**APZ42_015222, N-myc downstream regulated, Daphnia magna**

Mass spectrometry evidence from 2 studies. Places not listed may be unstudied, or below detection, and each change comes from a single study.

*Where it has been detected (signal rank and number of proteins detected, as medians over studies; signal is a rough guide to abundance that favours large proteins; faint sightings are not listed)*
- gut	rank 350 of 5000 (1 study)
- whole body	rank 940 of 4400 (1 study)
- whole organism	rank 700 of 2300 (1 study)